== Francisella tularensis FTN_0635 – Serine-type D-Ala-D-Ala carboxypeptidase ==

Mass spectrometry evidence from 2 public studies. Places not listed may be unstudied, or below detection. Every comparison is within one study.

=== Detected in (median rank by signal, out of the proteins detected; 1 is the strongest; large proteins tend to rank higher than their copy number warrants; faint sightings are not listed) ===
- cultured cells  rank 550 of 1300 (1 study)

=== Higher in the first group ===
- membrane-enriched fraction of Francisella tularensis subsp. novicida U112 cultures | lpxD1 null mutant vs wild type, both at 18 °C | 2.3x (n=3)
- membrane-enriched fraction of Francisella tularensis subsp. novicida U112 cultures | lpxD1 null mutant vs wild type, both at 21 °C | 1.6x (n=3)
- membrane-enriched fraction of Francisella tularensis subsp. novicida U112 cultures | lpxD1 null mutant vs wild type, both at 25 °C | 1.5x (n=3)

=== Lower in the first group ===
- membrane-enriched fraction of Francisella tularensis subsp. novicida U112 cultures | lpxL null mutant vs wild type, both at 37 °C | 3.5x (n=3)